Title: PBANKA_0906500, 60S ribosomal protein L28, putative, Plasmodium berghei

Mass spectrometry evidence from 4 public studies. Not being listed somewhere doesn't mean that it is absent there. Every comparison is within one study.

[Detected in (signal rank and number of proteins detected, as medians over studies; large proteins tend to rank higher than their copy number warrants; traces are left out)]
* schizonts	rank 550 of 1800 (1 study)
* salivary gland (Anopheles gambiae with Plasmodium berghei)	rank 860 of 3000 (1 study)
* zygotes	rank 580 of 1200 (1 study)

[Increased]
* salivary glands of adult female Anopheles gambiae mosquitoes; Plasmodium berghei infection vs uninfected: quantified only in P. berghei infected (n=3)

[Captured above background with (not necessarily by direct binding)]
* anti-RFP pull-downs from Plasmodium berghei ANKA schizonts; mCherry-PP1c pull-down vs wild-type control pull-down: 2.3x (n=5)